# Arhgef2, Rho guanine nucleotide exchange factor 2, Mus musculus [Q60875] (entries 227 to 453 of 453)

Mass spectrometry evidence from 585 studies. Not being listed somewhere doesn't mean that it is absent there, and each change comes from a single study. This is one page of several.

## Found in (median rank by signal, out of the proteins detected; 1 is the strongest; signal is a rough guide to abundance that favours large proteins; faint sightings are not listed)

* muscle	no. 2100 of 3500 (1 study)
* gonadal adipose tissue	no. 2900 of 6400 (1 study)
* distal colon	no. 2800 of 6000 (1 study)
* pancreatic islets	no. 3100 of 7200 (4 studies, 2600 to 3300)
* small intestine	no. 2900 of 6000 (2 studies, 2700 to 3100)
* colon epithelial cells	no. 3100 of 6800 (3 studies, 1100 to 3300)
* cultured hippocampal neurons	no. 2500 of 4400 (1 study)
* right ventricle	no. 2700 of 4900 (3 studies, 970 to 3000)
* paw skin	no. 3200 of 6900 (2 studies, 2800 to 3600)
* brown adipose tissue	no. 2900 of 5400 (4 studies, 1500 to 4200)
* large intestine	no. 3300 of 7300 (1 study)
* soleus muscle	no. 2800 of 5000 (3 studies, 2100 to 3400)
* right atrium	no. 3000 of 5500 (2 studies, 2700 to 3200)
* proximal colon	no. 3100 of 5900 (1 study)
* sciatic nerve	no. 3500 of 7100 (2 studies, 2900 to 4000)
* neural retina	no. 3300 of 6200 (2 studies, 2900 to 3600)
* left ventricle	no. 2900 of 4900 (4 studies, 950 to 3800)
* ovary	no. 3500 of 6900 (2 studies, 2600 to 4300)
* liver	no. 3400 of 6500 (20 studies, middle half 2900 to 3800)
* epididymal white adipose tissue	no. 3300 of 6100 (2 studies, 2700 to 3800)
* left atrium	no. 3100 of 5300 (2 studies, 2800 to 3300)
* adipose tissue	no. 3500 of 6500 (1 study)
* midbrain	no. 3100 of 5100 (1 study)
* spinal cord stem cell cultures	no. 3100 of 4900 (1 study)
* intestine	no. 3900 of 7600 (3 studies, 2300 to 4700)
* MIN6 cells	no. 3400 of 5600 (2 studies, 1800 to 5000)
* subcutaneous white adipose tissue	no. 3500 of 6100 (3 studies, 2700 to 3600)
* pancreas	no. 4000 of 7400 (2 studies, 3700 to 4300)
* astrocytes	no. 3900 of 6100 (1 study)
* colon epithelium (Mus musculus with Citrobacter rodentium)	no. 4000 of 6300 (1 study)
* dorsal root ganglion	no. 4500 of 7600 (2 studies, 3600 to 5400)
* hippocampal graft (Homo sapiens with Mus musculus)	no. 4600 of 7600 (1 study)
* intestinal epithelial cells	no. 4500 of 7300 (1 study)

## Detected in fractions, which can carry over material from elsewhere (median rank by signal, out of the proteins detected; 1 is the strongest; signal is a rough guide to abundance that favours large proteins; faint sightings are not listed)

* RAW264.7 cells, phagosomes	no. 38 of 2800 (1 study)
* brain, extracellular vesicles	no. 280 of 3700 (1 study)
* cerebral cortex, synaptoneurosomes	no. 440 of 8600 (1 study)
* brain, membranes	no. 310 of 4300 (2 studies, 290 to 330)
* splenic dendritic cells, plasma membrane	no. 180 of 1400 (1 study)
* J774 macrophages, light membranes	no. 280 of 3100 (1 study)
* iKras PDAC cells, OOPS organic phase	no. 280 of 2600 (1 study)
* cerebral cortex, synaptic fraction	no. 260 of 1700 (1 study)
* hippocampus, autophagic vesicles	no. 340 of 1800 (1 study)
* bone marrow-derived dendritic cells, phagosomes	no. 390 of 2300 (1 study)
* iKras PDAC cells, RNA-bound proteins (OOPS interface)	no. 420 of 2600 (1 study)
* GT1-7 cells, light organelle pellet	no. 490 of 3500 (1 study)
* primary myoblasts, cytoplasm	no. 540 of 3800 (1 study)
* bone marrow, cytoplasm	no. 820 of 7300 (1 study)
* hippocampus, FACS-sorted mossy fiber synaptosomes	no. 520 of 2400 (1 study)
* GT1-7 cells, mitochondria	no. 630 of 3400 (1 study)
* splenic dendritic cells, intracellular compartment	no. 420 of 1500 (1 study)
* cortical neurons, membranes	no. 510 of 2100 (1 study)
* forebrain excitatory neurons, nucleus	no. 540 of 2100 (1 study)
* brain, synaptoneurosomes	no. 780 of 4300 (1 study)
* hippocampus, synaptosomes	no. 820 of 4800 (3 studies, 500 to 1600)
* C2C12 cells, cytoplasm	no. 1000 of 6900 (1 study)
* hippocampus, synaptic membranes	no. 710 of 2900 (1 study)
* cerebral cortex, synaptosomes	no. 1100 of 6400 (2 studies, 510 to 1600)
* spinal cord, insoluble fraction	no. 860 of 3800 (1 study)
* heart left ventricle, soluble fraction	no. 1100 of 5500 (1 study)
* brain, synaptic vesicles	no. 810 of 3100 (1 study)
* brain endothelial cells, extracellular vesicles	no. 1000 of 4900 (1 study)
* cerebral cortex, cytosol	no. 1300 of 8200 (1 study)
* hippocampus, cytosol	no. 1300 of 7800 (1 study)
* striatum, synaptosomes	no. 1400 of 7800 (1 study)
* dermal microvascular endothelial cells, extracellular vesicles	no. 920 of 3300 (1 study)
* prefrontal cortex, synaptic membranes	no. 890 of 3100 (1 study)
* epiblast stem cells, chromatin	no. 1100 of 4000 (1 study)
* small intestinal epithelial cells, membranes	no. 1400 of 6400 (1 study)
* bone marrow neutrophils, neutrophil extracellular traps	no. 1200 of 4600 (1 study)
* gonadal white adipocytes, culture medium	no. 1600 of 6900 (1 study)
* liver, cytoplasm	no. 1600 of 6600 (1 study)
* lung, nuclear extract	no. 1800 of 7400 (1 study)
* bone marrow, membranes	no. 2500 of 8900 (1 study)

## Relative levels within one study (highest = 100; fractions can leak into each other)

* glomerular endothelial cells 100, mesangial cells 50, podocytes 27
* brain 100, kidney 63, liver 47
* thymus 100, spleen 30, lung 11
* cultured microglia 100, BV-2 cells 73, microglia 25
* cerebral cortex 100, hippocampus 97, cerebellum 24
* brain 100, kidney 40, liver 28
* brain 100, lung 76, bone marrow 57, spleen 51, down to liver 15
* paw skin 100, dorsal spinal cord 55, sciatic nerve 43, dorsal root ganglion 25
* fractions of neural stem cells: cytosol 100, whole 73, nucleus 47
* frontal cortex 100, hippocampus 95, olfactory bulb 72, septum 65, down to cerebellum 30
* fractions of 4T1 cells: motile vesicles 100, large extracellular vesicles 89, blebbisomes 86, small extracellular vesicles 43, down to 2800 g pellet 19

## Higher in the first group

* anti-IgM (40 h) vs naive — B cells purified from lymph nodes of adult C57BL/6 mice — 2× (n=3)
* anti-IgM + anti-CD40 (40 h) vs naive — B cells purified from lymph nodes of adult C57BL/6 mice — 1.8× (n=3)
* anti-IgM + anti-CD40 + IL-4 (40 h) vs naive — B cells purified from lymph nodes of adult C57BL/6 mice — 1.7× (n=3)
* anti-IgM + IL-4 (40 h) vs naive — B cells purified from lymph nodes of adult C57BL/6 mice — 1.7× (n=3)
* 4 weeks vs 1 week of age — brain of C57BL/6J mice — 2× (n=9)
* high-fat diet vs normal chow diet — interscapular brown adipose tissue of mice — 1.5× (n=4)
* DSS colitis day 10 vs healthy — decellularized extracellular matrix of colon from mice — 1.6× (n=5)
* DSS colitis day 38 vs healthy — decellularized extracellular matrix of colon from mice — 1.6× (n=5)
* 72 h of epiblast-like cell induction vs untreated — mouse embryonic stem cells (E14TG2a) differentiated towards epiblast-like cells — 1.9× (n=4)
* epiblast-like cells (48 h differentiation) vs naive embryonic stem cells, both wild type — epiblast-like cells differentiated for 48 h from mouse J1 embryonic stem cells vs naive mouse J1 embryonic stem cells cultured in 2i/LIF — 1.6× (n=3)
* 8 weeks high-fat diet vs 8 weeks regular chow — epididymal visceral white adipose tissue of mice — 7.8× (n=5)
* 4 weeks high-fat diet then 4 weeks chow vs 8 weeks regular chow — epididymal visceral white adipose tissue of mice — 6.3× (n=5)
* unilateral ureteral obstruction vs sham operation — kidney of adult mice — 6.4× (n=5)
* ethanol vs untreated, in wild-type cells — mouse kidney medullary (KM) cells — 2.4× (n=3)
* ethanol vs untreated, in Bbs4 knockout cells — mouse kidney medullary (KM) cells — 2.7× (n=3)
* CDAHFD vs regular chow — liver of mice — 2.1× (n=6)
* CCl4 vs olive oil control — liver of male C57BL/6 mice — 1.6× (n=3)
* hepatocyte Tsc1 knockout with RagA GTP vs wild type — livers of adult female mice after 24 h fasting — 1.8× (n=4)
* liver-specific Lonp1 knockout vs wild type — liver of mice — 2.8× (n=3)
* 24 h activation with anti-CD3/CD28 vs resting, young mice — naive CD4+ T cells purified from spleens of mice — 2.2× (n=3)
* cerulein-induced acute pancreatitis vs sham — pancreas of mice — 1.6× (n=6)
* Ypel5 conditional knockout vs wild type — sorted blood reticulocytes of mice — 1.8× (n=3)
* activated (CD11a-positive) vs control (CD11a-negative) CD4+ T cells, in wild-type mice — flow-sorted splenic CD4+ T cells from Plasmodium chabaudi-infected mice at day 6 of infection — 2.8× (n=3)
* activated (CD11a-positive) vs control (CD11a-negative) CD4+ T cells, in P2rx7 knockout mice — flow-sorted splenic CD4+ T cells from Plasmodium chabaudi-infected mice at day 6 of infection — 3.4× (n=3)
* high-fat diet vs control diet — visceral white adipose tissue of adult male C57BL/6 mice — 2.8× (n=6)
* high-fat diet in low responders vs control diet — visceral white adipose tissue of adult male C57BL/6 mice — 2.2× (n=6)

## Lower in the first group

* TLR9 ligand added vs none, in wild-type B cells stimulated with anti-IgM and anti-CD40 — splenic CD23+ B cells from mice, purified and stimulated in vitro — 1.5× (n=4)
* TLR9 ligand added vs none, in Rock1 knockout B cells stimulated with anti-IgM and anti-CD40 — splenic CD23+ B cells from mice, purified and stimulated in vitro — 1.6× (n=4)
* oxaliplatin (50 uM, 48 h) vs vehicle — cultured dorsal root ganglion explants of adult wild-type mice — 2× (n=4)
* oxaliplatin (25 uM, 48 h) vs vehicle — cultured dorsal root ganglion explants of adult wild-type mice — 1.9× (n=4)
* heterozygous Chchd10 mutant knock-in vs wild type — heart tissue of mice — 1.6× (n=4)
* type 2 diabetes (DMSO vehicle) vs healthy control — hippocampus of adult mice — 1.8× (n=4)
* postnatal day 1 vs embryonic day 15.5, wild type — whole lenses of postnatal day 1 C57BL/6J mice vs whole lenses of embryonic day 15.5 C57BL/6J mice — 1.5× (n=3)
* NPLC0393 vs no NPLC0393, both with CCl4 — liver of male C57BL/6 mice — 1.4× (n=3)
* 4 weeks vs 1 week of age — liver of C57BL/6J mice — 2.4× (n=10)
* lorlatinib vs DMSO — mouse lung tumor-derived cells expressing Eml4-Alk variant 3 — 2.1× (n=4)
* day 21 vs day 7 of osteogenic differentiation — matrix vesicles isolated from extracellular matrix of MC3T3-E1 mouse osteoblast cultures — 1.7× (n=3)
* osmotic stress (sucrose 450 mosm/L, 24 h) vs control medium, both mock transfected — mouse embryonic fibroblast (MEF) cells — 1.8× (n=5)
* osmotic stress (sucrose 450 mosm/L, 24 h) vs control medium, both Bpgm knockdown — mouse embryonic fibroblast (MEF) cells — 1.6× (n=5)
* Erk1 R84H vs wild-type Erk1, day 3 — NIH3T3 mouse fibroblast stable clones expressing human Erk1 — 1.6× (n=3)
* R6/2 vs non-carrier, both with astrocyte-targeted ZFP — striatum of mice — 2.9× (n=3)
* Mov10l1 conditional knockout vs littermate control — testes of adult mice — 3.6× (n=5)

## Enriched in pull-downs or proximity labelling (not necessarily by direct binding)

* anti-EZH2 pull-down vs IgG control — immunoprecipitates from the cytoplasmic fraction of mouse B16 melanoma cells — 2.1× (n=3)
* anti-gephyrin DARPin-hFc 27G2 pull-down vs control DARPin E3_5-hFc pull-down — pull-downs with anti-gephyrin or control binders from cortex and hippocampus lysates of adult C57BL/6J mice — quantified only in DARPin 27G2 (n=3, technical repeats)
* Twinkle-K320E-APEX2 vs empty vector — APEX2 proximity-labelling streptavidin pull-downs from mouse C2C12 myoblasts — 3.4× (n=3)
* FLNc d18-21 pull-down vs FLNc d1-3 pull-down — pull-downs with recombinant human FLNc domains from lysates of differentiated mouse C2 myotubes — 2.2× (n=5)
* ATG7(1) pull-down vs empty vector pull-down — anti-FLAG pull-downs from Atg7 knockout mouse embryonic fibroblasts — 2× (n=3)
* Biotin-pd7SK pull-down vs scrambled Biotin-scr control — streptavidin pull-downs with biotinylated RNA oligonucleotides from lysate of mouse NSC-34 cells — 3× (n=3)
* 3XFLAG-TAZ pull-down vs 3XFLAG-Ruby pull-down — anti-FLAG pull-downs from conditionally immortalized mouse podocytes (hsMPs) expressing 3XFLAG-tagged protein — quantified only in TAZ bait (n=5)
* PP1γ antibody pull-down vs IgG control — anti-PP1γ immunoprecipitation from testis of adult C57BL/6 mice — quantified only in PP1γ IP (n=3)

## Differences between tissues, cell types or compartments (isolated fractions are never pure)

* MoVes vs small EVs — extracellular vesicles from mouse 4T1 breast cancer cells — 2.5× higher (n=3)
* brain capillary fraction vs whole brain lysate — Mus musculus — 1.5× higher (n=4)
* FnBPA5-positive vs FnBPA5-negative regions — Salmonella-infected cecal mucosa of adult C57BL/6 mice, laser-capture microdissected, day 3 after infection — 3.2× higher (n=4)
* cerebellum vs hippocampus, males — Mus musculus synaptic membranes — 13× lower (n=4)
* cerebellum vs frontal cortex — Mus musculus — 3.4× lower (n=8)
* cTECs vs mTECs — Mus musculus — 1.3× lower (n=3)
* dorsal spinal cord vs dorsal root ganglia — Mus musculus — 2.2× higher (n=6)
* kidney vs brain — Mus musculus — 1.6× lower (n=2)
* kidney vs brain — Mus musculus — 2.5× lower (n=2)
* kidney vs liver, ZT4 — Mus musculus nuclear extract — 2.5× higher (n=3)
* kidney vs liver, ZT7 — Mus musculus nuclear extract — 2.7× higher (n=3)
* kidney vs liver, ZT10 — Mus musculus nuclear extract — 5.4× higher (n=3)
* liver vs brain — Mus musculus — 2.1× lower (n=2)
* liver vs brain — Mus musculus — 3.6× lower (n=2)
* lung vs liver, ZT7 — Mus musculus nuclear extract — 6.7× higher (n=3)
* lung vs liver, ZT10 — Mus musculus nuclear extract — 9.9× higher (n=3)
* mesangial cells vs endothelial cells — Mus musculus — 2× lower (n=5)
* nucleus vs whole cell input — mouse neural stem cells — 1.5× lower (n=4)
* nucleus vs cytosol — mouse neural stem cells — 2.2× lower (n=4)
* podocytes vs endothelial cells — Mus musculus — 3.8× lower (n=5)
* TIS vs parental cell lysate — Mus musculus T-cell blasts — 2.4× lower (n=3)
* exosomes vs parental cell lysate — Mus musculus T-cell blasts — 26× lower (n=3)
* thymus vs spleen — Mus musculus — 2.7× higher (n=3)

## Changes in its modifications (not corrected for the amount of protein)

* S122 phosphorylation (Q60875): Fgfr2 lacking exon 18 overexpression vs GFP — mouse NMuMG mammary epithelial cells stably expressing the indicated construct — 1.8× lower (n=4)
* S142 phosphorylation (Q60875): JAK2 V617F vs wild-type JAK2, both untreated — mouse Ba/F3 pro-B cells expressing JAK2 — 2.8× lower (n=4)
* S142 phosphorylation (Q60875): HBSS starvation (1 h) vs fed DMEM, in ULK1-re-expressing cells — ULK1/ULK2 double knockout mouse embryonic fibroblasts — 2× higher (n=5)
* S142 phosphorylation (Q60875): etoposide (0.5 µM, 4 h) vs untreated — mouse embryonic stem cells grown in SILAC medium — 2.5× higher (n=2)
* S151 phosphorylation (Q60875): dexamethasone vs untreated, both insulin-stimulated — mouse 3T3-L1 adipocytes differentiated in culture — 2.1× lower (n=4)
* S151 phosphorylation (Q60875): dexamethasone vs untreated, both unstimulated — mouse 3T3-L1 adipocytes differentiated in culture — 2.6× lower (n=4)
* S151 phosphorylation (Q60875): EPO vs untreated, wild-type JAK2 — mouse Ba/F3 pro-B cells expressing JAK2 — 1.6× lower (n=4)
* S151 phosphorylation (Q60875): ruxolitinib and EPO vs EPO alone, wild-type JAK2 — mouse Ba/F3 pro-B cells expressing JAK2 — 1.6× higher (n=4)
* S151 phosphorylation (Q60875): HBSS starvation (1 h) vs fed DMEM, in ULK1-re-expressing cells — ULK1/ULK2 double knockout mouse embryonic fibroblasts — 2× higher (n=5)
* S151 phosphorylation (Q60875): etoposide (0.5 µM, 4 h) vs untreated — mouse embryonic stem cells grown in SILAC medium — 1.7× higher (n=2)
* S163 phosphorylation (Q60875): EPO vs untreated, wild-type JAK2 — mouse Ba/F3 pro-B cells expressing JAK2 — 1.6× lower (n=4)
* S174 phosphorylation (Q60875): dexamethasone vs untreated, both unstimulated — mouse 3T3-L1 adipocytes differentiated in culture — 3.9× lower (n=4)
* S174 phosphorylation (Q60875): JAK2 V617F vs wild-type JAK2, both untreated — mouse Ba/F3 pro-B cells expressing JAK2 — 3× lower (n=4)
* S174 phosphorylation (Q60875): EPO vs untreated, wild-type JAK2 — mouse Ba/F3 pro-B cells expressing JAK2 — 4× lower (n=4)
* S174 phosphorylation (Q60875): ruxolitinib and EPO vs EPO alone, wild-type JAK2 — mouse Ba/F3 pro-B cells expressing JAK2 — 3.4× higher (n=4)
* S174 phosphorylation (Q60875): HBSS starvation (1 h) vs fed DMEM, in ULK1-re-expressing cells — ULK1/ULK2 double knockout mouse embryonic fibroblasts — 2.4× higher (n=5)
* S174 phosphorylation (Q60875): etoposide (0.5 µM, 4 h) vs untreated — mouse embryonic stem cells grown in SILAC medium — 1.5× higher (n=2)
* S646 phosphorylation (Q60875): BCNU and auranofin (2 h) vs untreated, both without insulin — 3T3-L1 adipocytes differentiated in culture from fibroblasts — 2.2× higher (n=4)
* S646 phosphorylation (Q60875): BCNU and auranofin (2 h) vs untreated, both stimulated with insulin — 3T3-L1 adipocytes differentiated in culture from fibroblasts — 2.1× higher (n=4)
* S646 phosphorylation (Q60875): chronic insulin vs untreated, both insulin-stimulated — mouse 3T3-L1 adipocytes differentiated in culture — 1.6× lower (n=4)
* S646 phosphorylation (Q60875): dexamethasone vs untreated, both insulin-stimulated — mouse 3T3-L1 adipocytes differentiated in culture — 2× lower (n=4)
* S646 phosphorylation (Q60875): TNF vs untreated, both insulin-stimulated — mouse 3T3-L1 adipocytes differentiated in culture — 1.8× higher (n=4)
* S646 phosphorylation (Q60875): dexamethasone vs untreated, both unstimulated — mouse 3T3-L1 adipocytes differentiated in culture — 2.5× lower (n=4)
* S646 phosphorylation (Q60875): ruxolitinib and EPO vs EPO alone, wild-type JAK2 — mouse Ba/F3 pro-B cells expressing JAK2 — 2× lower (n=4)
* S646 phosphorylation (Q60875): enalapril and metoprolol vs saline, in sham-operated mice — left ventricle tissue of adult mice — 2.9× lower (n=6)
* S646 phosphorylation (Q60875): pilocarpine-induced status epilepticus vs mock treatment, both 4 h after, diazepam given to both — hippocampus of adult male C57BL/6N mice — 2× higher (n=4)
* S646 phosphorylation (Q60875): pilocarpine-induced status epilepticus vs mock treatment, 4 h, both given diazepam — hippocampus of adult male C57BL/6N mice — 3.9× higher (n=4)
* S646 phosphorylation (Q60875): day 3 vs day 1 after plating, wild-type Erk1 — mouse NIH3T3 cell clones stably expressing human Erk1 — 2× higher (n=3)
* S646 phosphorylation (Q60875): BVD-523 vs no inhibitor, wild-type Erk1, day 3 — mouse NIH3T3 cell clones stably expressing human Erk1 — 2.2× higher (n=3)
* S646 phosphorylation (Q60875): BVD-523 vs no inhibitor, Erk1 R84S, day 3 — mouse NIH3T3 cell clones stably expressing human Erk1 — 2.1× higher (n=3)
* S649 phosphorylation (Q60875): pilocarpine-induced status epilepticus vs mock treatment, both 4 h after, diazepam given to both — hippocampus of adult male C57BL/6N mice — 2.3× higher (n=4)
* S720 phosphorylation (Q60875): pilocarpine-induced status epilepticus vs mock treatment, both 4 h after, diazepam given to both — hippocampus of adult male C57BL/6N mice — 1.4× higher (n=4)
* S781 phosphorylation (Q60875): ruxolitinib and EPO vs EPO alone, wild-type JAK2 — mouse Ba/F3 pro-B cells expressing JAK2 — 4× lower (n=4)
* S885 phosphorylation (Q60875): insulin (100 nM, 10 min) vs no insulin, in MPQ-treated cells — mouse 3T3-L1 adipocytes differentiated in culture — 1.6× lower (n=4)
* S885 phosphorylation (Q60875): chronic insulin vs untreated, both insulin-stimulated — mouse 3T3-L1 adipocytes differentiated in culture — 1.6× lower (n=4)
* S885 phosphorylation (Q60875): TNF vs untreated, both insulin-stimulated — mouse 3T3-L1 adipocytes differentiated in culture — 2× higher (n=4)
* S885 phosphorylation (Q60875): dexamethasone vs untreated, both unstimulated — mouse 3T3-L1 adipocytes differentiated in culture — 1.5× lower (n=4)
* S885 phosphorylation (Q60875): ruxolitinib and EPO vs EPO alone, wild-type JAK2 — mouse Ba/F3 pro-B cells expressing JAK2 — 1.9× higher (n=4)
* S885 phosphorylation (Q60875): MEK inhibitor vs DMSO — mouse Ba/F3 pro-B cells expressing JAK2 V617F — 1.9× lower (n=4)
* S885 phosphorylation (Q60875): 32 °C vs 37 °C, both in 350 mOsm/l medium — quiescent primary lung fibroblasts from mice, grown to confluence in culture — 1.3× higher (n=2)
* S885 phosphorylation (Q60875): Fgfr2 lacking exon 18 fused to Bicc1 vs full-length Fgfr2 fused to Bicc1 — mouse NMuMG mammary epithelial cells stably expressing the indicated construct — 1.9× lower (n=3)
* S931 phosphorylation (Q60875): dexamethasone vs untreated, both insulin-stimulated — mouse 3T3-L1 adipocytes differentiated in culture — 2.2× lower (n=4)
* S931 phosphorylation (Q60875): dexamethasone vs untreated, both unstimulated — mouse 3T3-L1 adipocytes differentiated in culture — 2× lower (n=4)
* S931 phosphorylation (Q60875): quizartinib (24 h) vs untreated — mouse Ba/F3 cells expressing FLT3-ITD with the insertion in the juxtamembrane domain — 2× lower (n=4)
* S931 phosphorylation (Q60875): TrkC D240A;D242A knock-in vs wild type — cortex of 4-6 week-old mice — 1.9× lower (n=4)
* S931 phosphorylation (Q60875): HBSS starvation (1 h) vs fed DMEM, in ULK1-re-expressing cells — ULK1/ULK2 double knockout mouse embryonic fibroblasts — 1.8× higher (n=5)
* S931 phosphorylation (Q60875): 72 h of epiblast-like cell induction vs untreated — mouse embryonic stem cells (E14TG2a) differentiated towards epiblast-like cells — 5.7× higher (n=4)
* S939 phosphorylation (Q60875): JAK2 V617F vs wild-type JAK2, both untreated — mouse Ba/F3 pro-B cells expressing JAK2 — quantified only in WT untreated (n=4)
* S939 phosphorylation (Q60875): EPO vs untreated, wild-type JAK2 — mouse Ba/F3 pro-B cells expressing JAK2 — quantified only in WT untreated (n=4)
* S939 phosphorylation (Q60875): HBSS starvation (1 h) vs fed DMEM, in ULK1-re-expressing cells — ULK1/ULK2 double knockout mouse embryonic fibroblasts — 1.9× higher (n=5)
* S940 phosphorylation (Q60875): dexamethasone vs untreated, both unstimulated — mouse 3T3-L1 adipocytes differentiated in culture — 2.1× lower (n=4)
* S940 phosphorylation (Q60875): JAK2 V617F vs wild-type JAK2, both untreated — mouse Ba/F3 pro-B cells expressing JAK2 — 2.4× lower (n=4)
* S940 phosphorylation (Q60875): EPO vs untreated, wild-type JAK2 — mouse Ba/F3 pro-B cells expressing JAK2 — 6.6× lower (n=4)
* S940 phosphorylation (Q60875): ruxolitinib and EPO vs EPO alone, wild-type JAK2 — mouse Ba/F3 pro-B cells expressing JAK2 — 8.4× higher (n=4)
* S940 phosphorylation (Q60875): HBSS starvation (1 h) vs fed DMEM, in ULK1-re-expressing cells — ULK1/ULK2 double knockout mouse embryonic fibroblasts — 1.9× higher (n=5)
* S952 phosphorylation (Q60875): dexamethasone vs untreated, both unstimulated — mouse 3T3-L1 adipocytes differentiated in culture — 3.5× lower (n=4)
* S955 phosphorylation (Q60875): insulin (100 nM, 10 min) vs no insulin, in control cells — mouse 3T3-L1 adipocytes differentiated in culture — 1.9× higher (n=6)
* S955 phosphorylation (Q60875): chronic insulin vs untreated, both insulin-stimulated — mouse 3T3-L1 adipocytes differentiated in culture — 1.9× lower (n=4)
* S955 phosphorylation (Q60875): dexamethasone vs untreated, both insulin-stimulated — mouse 3T3-L1 adipocytes differentiated in culture — 1.9× lower (n=4)
* S955 phosphorylation (Q60875): dexamethasone vs untreated, both unstimulated — mouse 3T3-L1 adipocytes differentiated in culture — 1.7× lower (n=4)
* S955 phosphorylation (Q60875): quizartinib (24 h) vs untreated — mouse Ba/F3 cells expressing FLT3-ITD with the insertion in the juxtamembrane domain — 3.4× lower (n=4)
* S955 phosphorylation (Q60875): HBSS starvation (1 h) vs fed DMEM, in ULK1-re-expressing cells — ULK1/ULK2 double knockout mouse embryonic fibroblasts — 1.8× higher (n=5)
* S955 phosphorylation (Q60875): 72 h of epiblast-like cell induction vs untreated — mouse embryonic stem cells (E14TG2a) differentiated towards epiblast-like cells — 2.2× higher (n=4)
* S955 phosphorylation (Q60875): 32 °C vs 37 °C, both in 350 mOsm/l medium — quiescent primary lung fibroblasts from mice, grown to confluence in culture — 1.5× higher (n=2)
* S955 phosphorylation (Q60875): Fgfr2 lacking exon 18 overexpression vs GFP — mouse NMuMG mammary epithelial cells stably expressing the indicated construct — 1.8× higher (n=4)
* S959 phosphorylation (Q60875): insulin (100 nM, 10 min) vs no insulin, in control cells — mouse 3T3-L1 adipocytes differentiated in culture — 1.6× higher (n=6)
* S959 phosphorylation (Q60875): dexamethasone vs untreated, both insulin-stimulated — mouse 3T3-L1 adipocytes differentiated in culture — 1.8× lower (n=4)
* S959 phosphorylation (Q60875): 32 °C vs 37 °C, both in 350 mOsm/l medium — quiescent primary lung fibroblasts from mice, grown to confluence in culture — 1.6× higher (n=2)
* T811 phosphorylation (Q60875): TrkC D240A;D242A knock-in vs wild type — cortex of 4-6 week-old mice — 1.4× higher (n=4)
* T944 phosphorylation (Q60875): 32 °C vs 37 °C, both in 350 mOsm/l medium — quiescent primary lung fibroblasts from mice, grown to confluence in culture — 1.6× higher (n=2)